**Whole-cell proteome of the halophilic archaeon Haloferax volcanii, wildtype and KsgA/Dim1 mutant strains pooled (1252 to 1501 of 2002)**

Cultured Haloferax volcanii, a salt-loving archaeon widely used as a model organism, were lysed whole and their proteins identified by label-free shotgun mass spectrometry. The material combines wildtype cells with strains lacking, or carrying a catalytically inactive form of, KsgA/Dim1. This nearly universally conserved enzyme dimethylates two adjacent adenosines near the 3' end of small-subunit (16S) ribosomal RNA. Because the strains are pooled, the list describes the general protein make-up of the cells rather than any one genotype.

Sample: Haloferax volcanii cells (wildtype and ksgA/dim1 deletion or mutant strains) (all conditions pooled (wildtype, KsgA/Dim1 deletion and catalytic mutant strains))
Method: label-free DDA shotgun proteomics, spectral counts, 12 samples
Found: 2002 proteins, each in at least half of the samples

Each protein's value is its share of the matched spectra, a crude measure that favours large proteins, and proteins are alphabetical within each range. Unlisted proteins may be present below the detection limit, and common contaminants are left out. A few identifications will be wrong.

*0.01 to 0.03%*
agl5, Low-salt glycan biosynthesis hexosyltransferase Agl5
hjc, Crossover junction endodeoxyribonuclease Hjc
HVO_0003, DNA-directed DNA polymerase D exonuclease subunit DP1
HVO_0006, Acetyltransferase domain protein
HVO_0016, Uncharacterized protein
HVO_0037, Phosphodiesterase domain protein
HVO_0038, cytochrome P450
HVO_0052, TrkA-C domain protein
HVO_0064, DUF296 family protein
HVO_0099_A, conserved hypothetical protein
HVO_0140, DUF460 domain protein
HVO_0179, Lrp/AsnC family transcription regulator / TrkA domain protein
HVO_0222, Uncharacterized protein
HVO_0234, HVO-0234-like beta-propeller domain-containing protein
HVO_0237, UPF0761 family protein
HVO_0251, glutaredoxin
HVO_0286, CinA N-terminal domain protein
HVO_0290, CopG domain protein
HVO_0296, probable oxidoreductase (short-chain dehydrogenase family)
HVO_0300, Radical SAM domain protein
HVO_0351, transcription elongation factor NusA
HVO_0409, riboflavin synthase
HVO_0420, transducer protein MpcT
HVO_0448, imidazoleglycerol-phosphate synthase subunit HisH
HVO_0451, Hsp20-type molecular chaperone
HVO_0470, threonine synthase
HVO_0482, Hsp20-type molecular chaperone
HVO_0567, glycoside hydrolase family protein
HVO_0568, TrmB family transcription regulator
HVO_0575, homolog to NAD-dependent epimerase/dehydratase
HVO_0704, probable glycosyltransferase, type 2
HVO_0739, Uncharacterized protein
HVO_0762, NUDIX family hydrolase
HVO_0786, probable methylated-DNA--protein-cysteine methyltransferase
HVO_0824, probable glycosyltransferase, type 1
HVO_0845, DUF7319 domain-containing protein
HVO_0952, carbonic anhydrase
HVO_0968, NADH dehydrogenase-like complex subunit CD
HVO_0990, DHH/RecJ family phosphoesterase
HVO_0992, Uncharacterized protein
HVO_0995, Glycerophosphoryl diester phosphodiesterase membrane domain-containing protein
HVO_0996, DUF21/CBS domain protein
HVO_1037, Uncharacterized protein
HVO_1094, ribonuclease P protein component 3
HVO_1100, 4-hydroxy-tetrahydrodipicolinate reductase
HVO_1112, ABC-type transport system ATP-binding protein (probable substrate cobalamin)
HVO_1130, Uncharacterized protein
HVO_1190, HTH-10 family transcription regulator
HVO_1268, Uncharacterized protein
HVO_1293, LacC domain protein
HVO_1312, prephenate dehydrogenase
HVO_1323, shikimate kinase, archaeal-type
HVO_1341, 2,5-diamino-6-(ribosylamino)-4(3H)-pyrimidinone 5'-phosphate reductase
HVO_1407, HTH domain protein
HVO_1486, MOSC domain protein
HVO_1564, UCP012666 family protein
HVO_1584, GNAT family acetyltransferase
HVO_1585, acyl-CoA synthetase
HVO_1596, DUF790 family protein
HVO_1650, polyphosphate kinase
HVO_1685, Alpha/beta hydrolase fold protein
HVO_1699, pyridoxal phosphate-dependent aminotransferase (homolog to histidinol-phosphate aminotransferase / aspartate aminotransferase)
HVO_1702, DUF393 domain protein
HVO_1870, M50 family metalloprotease
HVO_1879, enoyl-CoA hydratase
HVO_1936, coenzyme F420:L-glutamate ligase
HVO_1991, ABC-type transport system periplasmic substrate-binding protein
HVO_1999, transducer protein Htr7
HVO_2020, DUF502 family protein
HVO_2045, MarR family transcriptional regulator
HVO_2082, CARDB domain-containing protein
HVO_2095, NADPH:quinone reductase
HVO_2102, phosphotransferase system component IIA
HVO_2172, Protein-glutamine gamma-glutamyltransferase-like C-terminal domain-containing protein
HVO_2231, probable oxidoreductase (aldo-keto reductase family protein)
HVO_2306, receiver box response regulator
HVO_2368, Uncharacterized protein
HVO_2369, NurA domain protein
HVO_2372, DUF2240 family protein
HVO_2395, ATP:cob(I)alamin adenosyltransferase
HVO_2412, Lrp/AsnC family transcription regulator
HVO_2447, DUF8072 domain-containing protein
HVO_2501, alpha/beta hydrolase fold protein
HVO_2502, hydrogenase expression/formation protein
HVO_2505, Desampylase
HVO_2514, ArsR family transcription regulator
HVO_2573, probable methenyltetrahydrofolate cyclohydrolase
HVO_2574, Uncharacterized protein
HVO_2605, MiaB-like tRNA modifying enzyme
HVO_2631, DUF8135 domain-containing protein
HVO_2640, Actinobacteria/chloroflexi VLRF1 release factor domain-containing protein
HVO_2683, 5'-nucleotidase family hydrolase
HVO_2722, 50S ribosomal protein L37e
HVO_2789, probable cyclic pyranopterin monophosphate synthase
HVO_2791, Uncharacterized protein
HVO_2860, DUF181 family protein
HVO_2915, Uncharacterized protein
HVO_2946, cystathionine synthase/lyase (cystathionine gamma-synthase, cystathionine gamma-lyase, cystathionine beta-lyase)
HVO_A0115, Uncharacterized protein
HVO_A0257, Orc1-type DNA replication protein
HVO_A0401, Fido domain protein
HVO_A0451, transport protein (probable substrate arsenite/antimonite)
HVO_A0555, DUF162 family protein
HVO_A0557, ABC-type transport system periplasmic substrate-binding protein
HVO_A0588, HTH domain protein
HVO_A0601, NosL family protein
HVO_A0611, ABC-type transport system periplasmic substrate-binding protein (probable substrate zinc)
HVO_B0001, Orc1-type DNA replication protein
HVO_B0063, CbtB family protein
HVO_B0064, CbtA family protein
HVO_B0073, Lrp/AsnC family transcription regulator
HVO_B0074, DUF917 family protein
HVO_B0079, ABC-type transport system ATP-binding protein (probable substrate dipeptide/oligopeptide)
HVO_B0083, gluconolactonase family protein
HVO_B0085, glycoside hydrolase family protein
HVO_B0111, homolog to mandelate racemase / homolog to muconate lactonizing enzyme
HVO_B0115, fumarylacetoacetase family protein
HVO_B0200, malate synthase
HVO_B0253, probable inositol-1(or 4)-monophosphatase / fructose-1,6-bisphosphatase, archaeal-type
HVO_B0259, Domain of unknown function domain-containing protein
HVO_B0279, probable S-adenosylmethionine-dependent methyltransferase
HVO_B0284, translation initiation factor aIF-1 (SUI1 protein, bacterial-type IF3)
HVO_B0292, ABC-type transport system periplasmic substrate-binding protein (probable substrate glycerol-3-phosphate)
HVO_B0380, thiamine biosynthesis/salvage protein TenA
HVO_B0382, TATA-binding transcription initiation factor
samp1, Small archaeal modifier protein 1
samp3, Small archaeal modifier protein 3
secY, Protein translocase subunit SecY
tatCo, Sec-independent protein translocase protein TatCo

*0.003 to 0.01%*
agl6, Low-salt glycan biosynthesis hexosyltransferase Agl6
agl8, Low-salt glycan biosynthesis protein Agl8
ddfA, Disk-determining factor A
HVO_0002, signal peptidase I
HVO_0060, ABC-type transport system permease protein (probable substrate dipeptide/oligopeptide)
HVO_0061, ABC-type transport system permease protein (probable substrate dipeptide/oligopeptide)
HVO_0067, small CPxCG-related zinc finger protein
HVO_0097, YkgJ family cysteine cluster protein
HVO_0098, Small CPxCG-related zinc finger protein
HVO_0101, probable phosphoribosyltransferase
HVO_0106, DUF1641 family protein
HVO_0188, START domain protein
HVO_0207, alpha/beta hydrolase fold protein
HVO_0221, Uncharacterized protein
HVO_0283, archaea-specific helicase AshA
HVO_0320, Small CPxCG-related zinc finger protein
HVO_0379_B, hypothetical protein
HVO_0391, DUF1028 family protein
HVO_0403, glucokinase
HVO_0425, glyoxalase domain protein (homolog to catechol-2,3-dioxygenase)
HVO_0488, HTH domain protein
HVO_0510, dihydroneopterin aldolase, archaeal-type
HVO_0522, HdaI-type histone deacetylase
HVO_0543, thioredoxin
HVO_0626, Uncharacterized protein
HVO_0687, M20 family amidohydrolase
HVO_0707, homolog to Rieske iron sulfur protein
HVO_0727, rhomboid family protein
HVO_0770, YkgJ family cysteine cluster protein
HVO_0774, probable glycosyltransferase, type 2
HVO_0808, DUF7979 domain-containing protein
HVO_0830, methylmalonyl-CoA mutase subunit B (cobalamin-binding subunit)
HVO_0837, probable NAD kinase (polyphosphate/ATP)
HVO_0844, halocyanin
HVO_0866, homolog to alanine-tRNA ligase
HVO_0881, signal peptide peptidase SppA
HVO_0939, Uncharacterized protein
HVO_0943, ba3-type terminal oxidase subunit CbaD
HVO_0986, NADH dehydrogenase-like complex subunit L
HVO_1040, DnaJ domain protein
HVO_1051, NUDIX family hydrolase
HVO_1236, acyl-CoA synthetase
HVO_1257, AAA-type ATPase (MoxR subfamily)
HVO_1266, pyridoxal phosphate-dependent aminotransferase (probable aspartate aminotransferase)
HVO_1282, PtpS family protein
HVO_1294, GMC family oxidoreductase
HVO_1347, probable cyclic pyranopterin monophosphate synthase accessory protein
HVO_1352, small CPxCG-related zinc finger protein
HVO_1357, Putative transcriptional regulator HVO_1357
HVO_1360, TrmB family transcription regulator
HVO_1376, methylmalonyl-CoA epimerase
HVO_1409, YwrF family protein
HVO_1424, Uncharacterized protein
HVO_1471, reductase (probable nitrate reductase / sulfite dehydrogenase)
HVO_1516, Uncharacterized protein
HVO_1523_A, glycosyltransferase AglE
HVO_1534, probable S-adenosylmethionine-dependent methyltransferase
HVO_1567, beta-lactamase domain protein
HVO_1598, DNA repair helicase Rad25
HVO_1614, Uncharacterized protein
HVO_1632, alpha/beta hydrolase fold protein
HVO_1658, O-acetyltransferase (homolog to galactoside O-acetyltransferase)
HVO_1677, small CPxCG-related zinc finger protein
HVO_1693, DUF162 family protein
HVO_1698, CBS/parB domain protein
HVO_1734, Uncharacterized protein
HVO_1761, FKBP-type peptidylprolyl isomerase
HVO_1928, probable COG0212-type thiamine metabolism protein
HVO_1939, DNA mismatch repair protein MutL
HVO_2019, PRC domain protein
HVO_2057A, small CPxCG-related zinc finger protein
HVO_2063, Uncharacterized protein
HVO_2083, ABC-type transport system ATP-binding protein (probable substrate macrolides)
HVO_2089, DUF8160 domain-containing protein
HVO_2190, gluconate permease
HVO_2193, phosphoribosylaminoimidazole-succinocarboxamide synthase
HVO_2230, HAD superfamily hydrolase
HVO_2244, fumarylacetoacetase family protein
HVO_2250, HGPRTase-like protein 2
HVO_2299, agmatinase
HVO_2312, precorrin-2 oxidase / ferrochelatase
HVO_2314, Uncharacterized protein
HVO_2334, Enolase domain protein
HVO_2338, homoserine kinase
HVO_2359, Uncharacterized protein
HVO_2381, UPF0272 family protein
HVO_2397, ABC-type transport system periplasmic substrate-binding protein (probable substrate zinc)
HVO_2472, conserved hypothetical protein
HVO_2530, homolog to phosphoribosylamine--glycine ligase
HVO_2533, PGF-CTERM sorting domain-containing protein
HVO_2565, DUF171 family protein
HVO_2569, Putative peptidase inhibitor domain-containing protein
HVO_2572, UPF0045 family protein
HVO_2710, homolog to archaease
HVO_2714, DUF7969 domain-containing protein
HVO_2850, Uncharacterized protein
HVO_2871, pyridoxal phosphate-dependent aminotransferase
HVO_2898, DUF7988 domain-containing protein
HVO_2911, deoxyribodipyrimidine photolyase
HVO_2928, HTH-10 family transcription regulator
HVO_2974, cupin 2 barrel domain protein
HVO_2983, IMPACT family protein
HVO_3005, transducer protein Htr15
HVO_3006, UvrABC system protein C
HVO_A0119, Cyclase family protein
HVO_A0253, HTH domain protein
HVO_A0419, HTH domain protein
HVO_A0443, DUF8045 domain-containing protein
HVO_A0474, Uncharacterized protein
HVO_A0524, 3-hydroxyacyl-CoA dehydrogenase
HVO_A0586, sugar nucleotidyltransferase
HVO_A0627, DUF7350 domain-containing protein
HVO_B0101, IclR family transcription regulator
HVO_B0151, NikR family transcription regulator
HVO_B0299, 5-hydroxyisourate hydrolase
HVO_C0038, Uncharacterized protein
HVO_C0043, DUF1998 domain-containing protein
HVO_C0044, PLD domain protein
HVO_C0050, Uncharacterized protein
HVO_C0060, CopG domain protein
rnz, Ribonuclease Z